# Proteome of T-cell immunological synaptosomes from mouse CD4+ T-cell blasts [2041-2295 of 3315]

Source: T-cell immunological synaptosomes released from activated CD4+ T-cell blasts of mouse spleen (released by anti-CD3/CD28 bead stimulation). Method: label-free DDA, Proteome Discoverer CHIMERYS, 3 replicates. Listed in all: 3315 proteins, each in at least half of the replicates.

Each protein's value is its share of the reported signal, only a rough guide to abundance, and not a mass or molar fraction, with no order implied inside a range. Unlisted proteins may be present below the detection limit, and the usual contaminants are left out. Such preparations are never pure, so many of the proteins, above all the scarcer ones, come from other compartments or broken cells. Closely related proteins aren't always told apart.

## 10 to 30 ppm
Acaa1a (3-ketoacyl-CoA thiolase A, peroxisomal) [Q921H8]: usual location: peroxisome; Adam17 (Disintegrin and metalloproteinase domain-containing protein 17) [Q9Z0F8]: usual location: cell membrane and secreted; Adi1 (Acireductone dioxygenase) [Q99JT9]: usual location: cytoplasm and nucleus; Ampd2 (AMP deaminase 2) [Q9DBT5]; Ankfy1 (Rabankyrin-5) [Q810B6]: usual location: cytoplasm and endosome membrane; Arhgap11a (Rho GTPase-activating protein 11A) [Q80Y19]: usual location: nucleus; Arhgef39 (Rho guanine nucleotide exchange factor 39) [Q66JY6]: usual location: cell membrane; Arl1 (ADP-ribosylation factor-like protein 1) [P61211]: usual location: Golgi and membrane; Ascc3 (Activating signal cointegrator 1 complex subunit 3) [E9PZJ8]: usual location: nucleus and cytoplasm; Atp13a1 (Endoplasmic reticulum transmembrane helix translocase) [Q9EPE9]: usual location: endoplasmic reticulum; Atp6v1h (V-type proton ATPase subunit H) [Q8BVE3]: usual location: cytoplasmic vesicle and clathrin-coated vesicle membrane; Bcap29 (B-cell receptor-associated protein 29) [Q61334]: usual location: endoplasmic reticulum; Brix1 (Ribosome biogenesis protein BRX1 homolog) [Q9DCA5]: usual location: nucleus and nucleolus; Camk4 (Calcium/calmodulin-dependent protein kinase type IV) [P08414]: usual location: cytoplasm and nucleus; Casp6 (Caspase-6) [O08738]: usual location: cytoplasm and nucleus; Cdca3 (Cell division cycle-associated protein 3) [Q99M54]: usual location: cytoplasm and cytosol; Cisd2 (CDGSH iron-sulfur domain-containing protein 2) [Q9CQB5]: usual location: endoplasmic reticulum and mitochondrion.
Cit (Citron Rho-interacting kinase) [P49025]: usual location: cytoplasm; Cnnm3 (Metal transporter CNNM3) [Q32NY4]: usual location: cell membrane; Cops2 (COP9 signalosome complex subunit 2) [P61202]: usual location: cytoplasm and nucleus; Cops7a (COP9 signalosome complex subunit 7a) [Q9CZ04]: usual location: cytoplasm and nucleus; Crk (Adapter molecule crk) [Q64010]: usual location: cytoplasm and cell membrane; Ctla2a (Protein CTLA-2-alpha) [P12399]: usual location: secreted; Cyria (CYFIP-related Rac1 interactor A) [Q8BHZ0]: usual location: membrane; Dffa (DNA fragmentation factor subunit alpha) [O54786]: usual location: cytoplasm; Dhx34 (Probable ATP-dependent RNA helicase DHX34) [Q9DBV3]; Dhx8 (ATP-dependent RNA helicase DHX8) [A2A4P0]: usual location: nucleus; Dimt1 (Dimethyladenosine transferase) [Q9D0D4]: usual location: nucleus and nucleoplasm; Drg2 (Developmentally-regulated GTP-binding protein 2) [Q9QXB9]: usual location: nucleus and cytoplasm; Dtnb (Dystrobrevin beta) [O70585]: usual location: cytoplasm and postsynaptic density; Eif3j2 (Eukaryotic translation initiation factor 3 subunit J-B) [Q66JS6]: usual location: cytoplasm; Elavl1 (ELAV-like protein 1) [P70372]: usual location: cytoplasm and nucleus; Emc1 (ER membrane protein complex subunit 1) [Q8C7X2]: usual location: endoplasmic reticulum; Exoc8 (Exocyst complex component 8) [Q6PGF7]: usual location: cytoplasm and perinuclear region.
Exosc4 (Exosome complex component RRP41) [Q921I9]: usual location: cytoplasm and nucleus; Faah (Fatty-acid amide hydrolase 1) [O08914]: usual location: endoplasmic reticulum and Golgi; Fam151b (Protein FAM151B) [D3YUE4]; Fcsk (L-fucose kinase) [Q7TMC8]; Fth1 (Ferritin heavy chain) [P09528]: usual location: cytoplasm and cytoplasmic vesicle; Fus (RNA-binding protein FUS) [P56959]: usual location: nucleus; G3bp2 (Ras GTPase-activating protein-binding protein 2) [P97379]: usual location: cytoplasm and stress granule; Galnt3 (Polypeptide N-acetylgalactosaminyltransferase 3) [P70419]: usual location: Golgi; Get3 (ATPase GET3) [O54984]: usual location: cytoplasm and endoplasmic reticulum; Gpr18 (N-arachidonyl glycine receptor) [Q8K1Z6]: usual location: cell membrane and cytoplasmic vesicle membrane; Gpr183 (G-protein coupled receptor 183) [Q3U6B2]: usual location: cell membrane; Hdac7 (Histone deacetylase 7) [Q8C2B3]: usual location: nucleus and cytoplasm; Herc4 (Probable E3 ubiquitin-protein ligase HERC4) [Q6PAV2]: usual location: cytoplasm and cytosol; Hp1bp3 (Heterochromatin protein 1-binding protein 3) [Q3TEA8]: usual location: nucleus and chromosome; Ier3ip1 (Immediate early response 3-interacting protein 1) [Q9CR20]: usual location: endoplasmic reticulum; Il12rb1 (Interleukin-12 receptor subunit beta-1) [Q60837]: usual location: membrane; Ilf3 (Interleukin enhancer-binding factor 3) [Q9Z1X4]: usual location: nucleus and nucleolus.
Imp3 (U3 small nucleolar ribonucleoprotein protein IMP3) [Q921Y2]: usual location: nucleus and nucleolus; Jpt2 (Jupiter microtubule associated homolog 2) [Q6PGH2]: usual location: cytoplasm and nucleus; Keap1 (Kelch-like ECH-associated protein 1) [Q9Z2X8]: usual location: cytoplasm and nucleus; Kif21b (Kinesin-like protein KIF21B) [Q9QXL1]: usual location: cytoplasm and cytoskeleton; Lamtor1 (Ragulator complex protein LAMTOR1) [Q9CQ22]: usual location: lysosome and late endosome membrane; Ldhb (L-lactate dehydrogenase B chain) [P16125]: usual location: cytoplasm and mitochondrion; Lmnb2 (Lamin-B2) [P21619]: usual location: nucleus; Lpp (Lipoma-preferred partner homolog) [Q8BFW7]: usual location: nucleus and cytoplasm; Mccc1 (Methylcrotonoyl-CoA carboxylase subunit alpha, mitochondrial) [Q99MR8]: usual location: mitochondrion; Mdp1 (Magnesium-dependent phosphatase 1) [Q9D967]; Mocs1 (Molybdenum cofactor biosynthesis protein 1) [Q5RKZ7]; Mrps9 (Small ribosomal subunit protein uS9m) [Q9D7N3]: usual location: mitochondrion; Mta1 (Metastasis-associated protein MTA1) [Q8K4B0]: usual location: nucleus and cytoplasm; Mtdh (Protein LYRIC) [Q80WJ7]: usual location: endoplasmic reticulum and nucleus; Ncdn (Neurochondrin) [Q9Z0E0]: usual location: cytoplasm and cytosol; Ndufa10 (NADH dehydrogenase [ubiquinone] 1 alpha subcomplex subunit 10, mitochondrial) [Q99LC3]: usual location: mitochondrion; Ndufs2 (NADH dehydrogenase [ubiquinone] iron-sulfur protein 2, mitochondrial) [Q91WD5]: usual location: mitochondrion.
Nedd4l (E3 ubiquitin-protein ligase NEDD4-like) [Q8CFI0]: usual location: cytoplasm and Golgi; Nfatc1 (Nuclear factor of activated T-cells, cytoplasmic 1) [O88942]: usual location: cytoplasm and nucleus; Nsun2 (RNA cytosine C(5)-methyltransferase NSUN2) [Q1HFZ0]: usual location: nucleus and nucleolus; Nup155 (Nuclear pore complex protein Nup155) [Q99P88]: usual location: nucleus and nuclear pore complex; Nup50 (Nuclear pore complex protein Nup50) [Q9JIH2]: usual location: nucleus and nuclear pore complex; Paip1 (Polyadenylate-binding protein-interacting protein 1) [Q8VE62]: usual location: cytoplasm; Pcnt (Pericentrin) [P48725]: usual location: cytoplasm and cytoskeleton; Pdap1 (28 kDa heat- and acid-stable phosphoprotein) [Q3UHX2]; Pdhb (Pyruvate dehydrogenase E1 component subunit beta, mitochondrial) [Q9D051]: usual location: mitochondrion; Phpt1 (14 kDa phosphohistidine phosphatase) [Q9DAK9]: usual location: cytoplasm; Pias4 (E3 SUMO-protein ligase PIAS4) [Q9JM05]: usual location: nucleus and pml body; Pls3 (Plastin-3) [Q99K51]: usual location: cytoplasm; Pmvk (Phosphomevalonate kinase) [Q9D1G2]: usual location: cytoplasm and cytosol; Prdx4 (Peroxiredoxin-4) [O08807]: usual location: cytoplasm and endoplasmic reticulum; Psmb7 (Proteasome subunit beta type-7) [P70195]: usual location: cytoplasm and nucleus; Psmb9 (Proteasome subunit beta type-9) [O35522]: usual location: cytoplasm and nucleus; Ptprs (Receptor-type tyrosine-protein phosphatase S) [B0V2N1]: usual location: cell membrane and cell projection.
Pyhin1 (Pyrin and HIN domain-containing protein 1) [Q8BV49]: usual location: nucleus; Ralgapa2 (Ral GTPase-activating protein subunit alpha-2) [A3KGS3]: usual location: cytoplasm; Rel (Proto-oncogene c-Rel) [P15307]: usual location: nucleus; Rela (Transcription factor p65) [Q04207]: usual location: nucleus and cytoplasm; Rgs10 (Regulator of G-protein signaling 10) [Q9CQE5]: usual location: cytoplasm and cytosol; Rnf40 (E3 ubiquitin-protein ligase BRE1B) [Q3U319]: usual location: nucleus; Rrp12 (RRP12-like protein) [Q6P5B0]: usual location: nucleus and nucleolus; Rrs1 (Ribosome biogenesis regulatory protein homolog) [Q9CYH6]: usual location: nucleus and nucleolus; Rwdd1 (RWD domain-containing protein 1) [Q9CQK7]; Samsn1 (SAM domain-containing protein SAMSN-1) [P57725]: usual location: nucleus and cytoplasm; Sec13 (Protein SEC13 homolog) [Q9D1M0]: usual location: cytoplasmic vesicle and copii-coated vesicle membrane; Sec22b (Vesicle-trafficking protein SEC22b) [O08547]: usual location: endoplasmic reticulum and Golgi; Slc44a1 (Choline transporter-like protein 1) [Q6X893]: usual location: cell membrane and mitochondrion; Snx27 (Sorting nexin-27) [Q3UHD6]: usual location: early endosome membrane and cytoplasm; Spata13 (Spermatogenesis-associated protein 13) [Q5DU57]: usual location: cytoplasm and cell projection; Spred2 (Sprouty-related, EVH1 domain-containing protein 2) [Q924S7]: usual location: cell membrane and cytoplasmic vesicle; Sting1 (Stimulator of interferon genes protein) [Q3TBT3]: usual location: endoplasmic reticulum and cytoplasm.
Stt3b (Dolichyl-diphosphooligosaccharide--protein glycosyltransferase subunit STT3B) [Q3TDQ1]: usual location: endoplasmic reticulum; Stxbp5 (Syntaxin-binding protein 5) [Q8K400]: usual location: cytoplasm and cell membrane; Sumo2 (Small ubiquitin-related modifier 2) [P61957]: usual location: nucleus and pml body; Tbcb (Tubulin-folding cofactor B) [Q9D1E6]: usual location: cytoplasm and cytoskeleton; Thumpd3 (tRNA (guanine(6)-N(2))-methyltransferase THUMP3) [P97770]: usual location: cytoplasm; Tiprl (TIP41-like protein) [Q8BH58]: usual location: cytoplasm; Tmem9b (Transmembrane protein 9B) [Q9JJR8]: usual location: lysosome and early endosome membrane; Tnfrsf9 (Tumor necrosis factor receptor superfamily member 9) [P20334]: usual location: cell membrane; Trap1 (Heat shock protein 75 kDa, mitochondrial) [Q9CQN1]: usual location: mitochondrion; Tubal3 (Tubulin alpha chain-like 3) [Q3UX10]: usual location: cytoplasm and cytoskeleton; Tubg1 (Tubulin gamma-1 chain) [P83887]: usual location: cytoplasm and cytoskeleton; Uap1l1 (UDP-N-acetylhexosamine pyrophosphorylase-like protein 1) [Q3TW96]; Uba2 (SUMO-activating enzyme subunit 2) [Q9Z1F9]: usual location: cytoplasm and nucleus; Uba6 (Ubiquitin-like modifier-activating enzyme 6) [Q8C7R4]; Ubtf (Nucleolar transcription factor 1) [P25976]: usual location: nucleus and nucleolus; Usp47 (Ubiquitin carboxyl-terminal hydrolase 47) [Q8BY87]: usual location: cytoplasm; Wdr12 (Ribosome biogenesis protein WDR12) [Q9JJA4]: usual location: nucleus and nucleolus.
Wdr20 (WD repeat-containing protein 20) [Q9D5R2]: usual location: cytoplasm and nucleus; Wdr3 (WD repeat-containing protein 3) [Q8BHB4]: usual location: nucleus and nucleolus; Wdr46 (WD repeat-containing protein 46) [Q9Z0H1]: usual location: nucleus and nucleolus; Wdr74 (WD repeat-containing protein 74) [Q8VCG3]: usual location: nucleus and nucleolus; Wdr77 (Methylosome protein WDR77) [Q99J09]: usual location: nucleus and cytoplasm; Yes1 (Tyrosine-protein kinase Yes) [Q04736]: usual location: cell membrane and cytoplasm; Zwilch (Protein zwilch homolog) [Q8R060]: usual location: chromosome and centromere.

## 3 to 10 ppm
Abcg2 (Broad substrate specificity ATP-binding cassette transporter ABCG2) [Q7TMS5]: usual location: cell membrane and apical cell membrane; Abhd16a (Phosphatidylserine lipase ABHD16A) [Q9Z1Q2]: usual location: membrane; Abhd17a (Alpha/beta hydrolase domain-containing protein 17A) [Q99JW1]: usual location: cell membrane and endosome membrane; Acaa2 (3-ketoacyl-CoA thiolase, mitochondrial) [Q8BWT1]: usual location: mitochondrion; Acat1 (Acetyl-CoA acetyltransferase, mitochondrial) [Q8QZT1]: usual location: mitochondrion; Acot2 (Acyl-coenzyme A thioesterase 2, mitochondrial) [Q9QYR9]: usual location: mitochondrion; Anapc5 (Anaphase-promoting complex subunit 5) [Q8BTZ4]: usual location: nucleus and cytoplasm; Ankrd13a (Ankyrin repeat domain-containing protein 13A) [Q80UP5]: usual location: cell membrane and late endosome; Anp32e (Acidic leucine-rich nuclear phosphoprotein 32 family member E) [P97822]: usual location: cytoplasm and nucleus; Api5 (Apoptosis inhibitor 5) [O35841]: usual location: nucleus and cytoplasm; Apmap (Adipocyte plasma membrane-associated protein) [Q9D7N9]: usual location: membrane; Apool (MICOS complex subunit Mic27) [Q78IK4]: usual location: mitochondrion; Arhgap12 (Rho GTPase-activating protein 12) [Q8C0D4]; Arih1 (E3 ubiquitin-protein ligase ARIH1) [Q9Z1K5]: usual location: cytoplasm and nucleus; Atad3a (ATPase family AAA domain-containing protein 3A) [Q925I1]: usual location: mitochondrion; Atl3 (Atlastin-3) [Q91YH5]: usual location: endoplasmic reticulum; Atp7a (Copper-transporting ATPase 1) [Q64430]: usual location: Golgi and cell membrane; Bag5 (BAG family molecular chaperone regulator 5) [Q8CI32]; Bag6 (Large proline-rich protein BAG6) [Q9Z1R2]: usual location: cytoplasm and cytosol; Bin1 (Myc box-dependent-interacting protein 1) [O08539]: usual location: nucleus and cytoplasm; Blvrb (Flavin reductase (NADPH)) [Q923D2]: usual location: cytoplasm; Brd9 (Bromodomain-containing protein 9) [Q3UQU0]: usual location: nucleus; Bysl (Bystin) [O54825]: usual location: cytoplasm and nucleus.
Cd80 (T-lymphocyte activation antigen CD80) [Q00609]: usual location: cell membrane; Cdan1 (Codanin-1) [Q8CC12]: usual location: cytoplasm and nucleus; Cdc73 (Parafibromin) [Q8JZM7]: usual location: nucleus; Chm (Rab proteins geranylgeranyltransferase component A 1) [Q9QXG2]: usual location: cytoplasm and cytosol; Clpx (ATP-dependent clpX-like chaperone, mitochondrial) [Q9JHS4]: usual location: mitochondrion; Commd2 (COMM domain-containing protein 2) [Q8BXC6]: usual location: cytoplasm; Cops6 (COP9 signalosome complex subunit 6) [O88545]: usual location: cytoplasm and nucleus; Cul4b (Cullin-4B) [A2A432]: usual location: cytoplasm and nucleus; Cyb5r3 (NADH-cytochrome b5 reductase 3) [Q9DCN2]: usual location: endoplasmic reticulum and mitochondrion; Cyc1 (Cytochrome c1, heme protein, mitochondrial) [Q9D0M3]: usual location: mitochondrion; Dcun1d1 (DCN1-like protein 1) [Q9QZ73]: usual location: nucleus and cytoplasm; Ddx10 (Probable ATP-dependent RNA helicase DDX10) [Q80Y44]: usual location: cytoplasm and nucleus; Dglucy (D-glutamate cyclase, mitochondrial) [Q8BH86]: usual location: mitochondrion; Diaph2 (Protein diaphanous homolog 2) [O70566]; Dph5 (Diphthine methyl ester synthase) [Q9CWQ0]; Ecpas (Proteasome adapter and scaffold protein ECM29) [Q6PDI5]: usual location: endoplasmic reticulum and endosome; Eif1 (Eukaryotic translation initiation factor 1) [P48024]: usual location: cytoplasm; Eif2b2 (Translation initiation factor eIF2B subunit beta) [Q99LD9]: usual location: cytoplasm and cytosol; Eif3k (Eukaryotic translation initiation factor 3 subunit K) [Q9DBZ5]: usual location: nucleus and cytoplasm; Eif4e (Eukaryotic translation initiation factor 4E) [P63073]: usual location: cytoplasm and p-body; Emg1 (Ribosomal RNA small subunit methyltransferase NEP1) [O35130]: usual location: nucleus and nucleolus; Ero1a (ERO1-like protein alpha) [Q8R180]: usual location: endoplasmic reticulum and Golgi; Exosc3 (Exosome complex component RRP40) [Q7TQK4]: usual location: cytoplasm and nucleus.
Fam136a (Protein FAM136A) [Q9CR98]; Fam98b (Protein FAM98B) [Q80VD1]: usual location: nucleus and cytoplasm; Foxk1 (Forkhead box protein K1) [P42128]: usual location: nucleus and cytoplasm; Ftsj3 (pre-rRNA 2'-O-ribose RNA methyltransferase FTSJ3) [Q9DBE9]: usual location: nucleus and nucleolus; Fxr1 (RNA-binding protein FXR1) [Q61584]: usual location: cytoplasm and cytoplasmic ribonucleoprotein granule; Galnt12 (Polypeptide N-acetylgalactosaminyltransferase 12) [Q8BGT9]: usual location: Golgi; Gba1 (Lysosomal acid glucosylceramidase) [P17439]: usual location: lysosome; Gna12 (Guanine nucleotide-binding protein subunit alpha-12) [P27600]: usual location: cell membrane and lateral cell membrane; Gpr68 (G-protein coupled receptor 68) [Q8BFQ3]: usual location: cell membrane; Grtp1 (Growth hormone-regulated TBC protein 1) [Q9D3N8]; Gtf2f2 (General transcription factor IIF subunit 2) [Q8R0A0]: usual location: nucleus; Igf1r (Insulin-like growth factor 1 receptor) [Q60751]: usual location: cell membrane; Il3ra (Interleukin-3 receptor subunit alpha) [P26952]: usual location: cell membrane and endomembrane system; Il6st (Interleukin-6 receptor subunit beta) [Q00560]: usual location: cell membrane; Impdh1 (Inosine-5'-monophosphate dehydrogenase 1) [P50096]: usual location: cytoplasm and nucleus; Inpp5b (Type II inositol 1,4,5-trisphosphate 5-phosphatase) [Q8K337]: usual location: cytoplasm and cytosol; Irf3 (Interferon regulatory factor 3) [P70671]: usual location: cytoplasm and nucleus; Kcna3 (Potassium voltage-gated channel subfamily A member 3) [P16390]: usual location: cell membrane; Kdm3a (Lysine-specific demethylase 3A) [Q6PCM1]: usual location: cytoplasm and nucleus; Kif2a (Kinesin-like protein KIF2A) [P28740]: usual location: cytoplasm and cytoskeleton; Lactb2 (Endoribonuclease LACTB2) [Q99KR3]: usual location: mitochondrion; Las1l (Ribosomal biogenesis protein LAS1L) [A2BE28]: usual location: nucleus and nucleolus; Lpxn (Leupaxin) [Q99N69]: usual location: cytoplasm and cell junction.
Lrp6 (Low-density lipoprotein receptor-related protein 6) [O88572]: usual location: cell membrane and endoplasmic reticulum; Lrrc40 (Leucine-rich repeat-containing protein 40) [Q9CRC8]; Lss (Lanosterol synthase) [Q8BLN5]: usual location: endoplasmic reticulum; Man2a1 (Alpha-mannosidase 2) [P27046]: usual location: Golgi; Mepce (7SK snRNA methylphosphate capping enzyme) [Q8K3A9]: usual location: nucleus; Mfsd2a (Sodium-dependent lysophosphatidylcholine symporter 1) [Q9DA75]: usual location: cell membrane and endoplasmic reticulum; Mindy2 (Ubiquitin carboxyl-terminal hydrolase MINDY-2) [Q6PDI6]; Mios (GATOR2 complex protein MIOS) [Q8VE19]: usual location: lysosome; Naa50 (N-alpha-acetyltransferase 50) [Q6PGB6]: usual location: cytoplasm and nucleus; Nab2 (NGFI-A-binding protein 2) [Q61127]: usual location: nucleus; Naxe (NAD(P)H-hydrate epimerase) [Q8K4Z3]: usual location: mitochondrion and secreted; Nckap1 (Nck-associated protein 1) [P28660]: usual location: cell membrane and cell projection; Ndfip1 (NEDD4 family-interacting protein 1) [Q8R0W6]: usual location: endosome membrane and Golgi; Ndufs8 (NADH dehydrogenase [ubiquinone] iron-sulfur protein 8, mitochondrial) [Q8K3J1]: usual location: mitochondrion; Necap2 (Adaptin ear-binding coat-associated protein 2) [Q9D1J1]: usual location: cytoplasmic vesicle and clathrin-coated vesicle membrane; Nmi (N-myc-interactor) [O35309]: usual location: cytoplasm and nucleus; Npepl1 (Probable aminopeptidase NPEPL1) [Q6NSR8]; Nt5c (5'(3')-deoxyribonucleotidase, cytosolic type) [Q9JM14]: usual location: cytoplasm; Nudt21 (Cleavage and polyadenylation specificity factor subunit 5) [Q9CQF3]: usual location: nucleus and cytoplasm; Pbk (Lymphokine-activated killer T-cell-originated protein kinase) [Q9JJ78]; Pc (Pyruvate carboxylase, mitochondrial) [Q05920]: usual location: mitochondrion; Pds5a (Sister chromatid cohesion protein PDS5 homolog A) [Q6A026]: usual location: nucleus; Pgam5 (Serine/threonine-protein phosphatase PGAM5, mitochondrial) [Q8BX10]: usual location: mitochondrion.
Pgm3 (Phosphoacetylglucosamine mutase) [Q9CYR6]; Pld3 (5'-3' exonuclease PLD3) [O35405]: usual location: endoplasmic reticulum and lysosome; Plxnd1 (Plexin-D1) [Q3UH93]: usual location: cell membrane and cell projection; Prpf3 (U4/U6 small nuclear ribonucleoprotein Prp3) [Q922U1]: usual location: nucleus; Ptpn23 (Tyrosine-protein phosphatase non-receptor type 23) [Q6PB44]: usual location: nucleus and cytoplasm; Pwp1 (Periodic tryptophan protein 1 homolog) [Q99LL5]: usual location: nucleus and nucleolus; Rbbp6 (E3 ubiquitin-protein ligase RBBP6) [P97868]: usual location: nucleus and nucleolus; Rbm4 (RNA-binding protein 4) [Q8C7Q4]: usual location: nucleus and nucleolus; Rigi (Antiviral innate immune response receptor RIG-I) [Q6Q899]: usual location: cytoplasm and cell projection; Rprd1b (Regulation of nuclear pre-mRNA domain-containing protein 1B) [Q9CSU0]: usual location: nucleus; Runx3 (Runt-related transcription factor 3) [Q64131]: usual location: nucleus and cytoplasm; Sap18 (Histone deacetylase complex subunit SAP18) [O55128]: usual location: nucleus and cytoplasm; Scamp2 (Secretory carrier-associated membrane protein 2) [Q9ERN0]: usual location: Golgi and recycling endosome membrane; Scamp4 (Secretory carrier-associated membrane protein 4) [Q9JKV5]: usual location: membrane; Sephs1 (Selenide, water dikinase 1) [Q8BH69]: usual location: cell membrane and nucleus; Slc25a11 (Mitochondrial 2-oxoglutarate/malate carrier protein) [Q9CR62]: usual location: mitochondrion; Slc29a2 (Equilibrative nucleoside transporter 2) [Q61672]: usual location: apical cell membrane and basolateral cell membrane; Smarce1 (SWI/SNF-related matrix-associated actin-dependent regulator of chromatin subfamily E member 1) [O54941]: usual location: nucleus; Snrpa (U1 small nuclear ribonucleoprotein A) [Q62189]: usual location: nucleus; Snx18 (Sorting nexin-18) [Q91ZR2]: usual location: endomembrane system and endosome membrane; Stag1 (Cohesin subunit SA-1) [Q9D3E6]: usual location: nucleus and chromosome; Sun2 (SUN domain-containing protein 2) [Q8BJS4]: usual location: nucleus and endosome membrane; Tbl1xr1 (F-box-like/WD repeat-containing protein TBL1XR1) [Q8BHJ5]: usual location: nucleus.
Thoc5 (THO complex subunit 5 homolog) [Q8BKT7]: usual location: nucleus and cytoplasm; Tm9sf2 (Transmembrane 9 superfamily member 2) [P58021]: usual location: endosome membrane and Golgi; Tm9sf3 (Transmembrane 9 superfamily member 3) [Q9ET30]: usual location: membrane; Tma16 (Translation machinery-associated protein 16) [Q9CR02]: usual location: nucleus; Tmem237 (Transmembrane protein 237) [Q3V0J1]: usual location: membrane and cell projection; Tnfrsf10b (Tumor necrosis factor receptor superfamily member 10B) [Q9QZM4]: usual location: membrane; Trappc3 (Trafficking protein particle complex subunit 3) [O55013]: usual location: Golgi and endoplasmic reticulum; Trdmt1 (tRNA (cytosine(38)-C(5))-methyltransferase) [O55055]: usual location: cytoplasm; Ube2z (Ubiquitin-conjugating enzyme E2 Z) [Q3UE37]: usual location: cytoplasm and nucleus; Vapa (Vesicle-associated membrane protein-associated protein A) [Q9WV55]: usual location: endoplasmic reticulum and cell membrane; Virma (Protein virilizer homolog) [A2AIV2]: usual location: nucleus and nucleoplasm; Vma12 (Vacuolar ATPase assembly protein VMA12) [Q5SYH2]: usual location: cytoplasmic vesicle and copi-coated vesicle membrane; Wwp2 (NEDD4-like E3 ubiquitin-protein ligase WWP2) [Q9DBH0]: usual location: nucleus; Zmpste24 (CAAX prenyl protease 1 homolog) [Q80W54]: usual location: endoplasmic reticulum and nucleus.